Peptidyl-prolyl cis-trans isomerase (CHLRE_12g495951v5) in Chlamydomonas reinhardtii

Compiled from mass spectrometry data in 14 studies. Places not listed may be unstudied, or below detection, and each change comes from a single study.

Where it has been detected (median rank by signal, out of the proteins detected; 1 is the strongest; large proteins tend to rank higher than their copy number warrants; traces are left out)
- cultured cells: #250 of 2600 (12 studies, middle half 210 to 340)

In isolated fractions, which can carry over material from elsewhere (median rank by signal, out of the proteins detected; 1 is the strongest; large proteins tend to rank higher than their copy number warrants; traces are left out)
- cultured cells, thylakoids: #550 of 2200 (1 study)

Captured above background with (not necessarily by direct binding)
- uL5c-HA pull-down vs untagged control, both after 15 min at 40 °C [anti-HA pull-downs of plastid ribosomes (uL5c-HA) from Chlamydomonas reinhardtii CC-1690 cells vs anti-HA pull-downs from Chlamydomonas reinhardtii CC-1690 cells without HA-tagged protein]: 4.2-fold (n=3)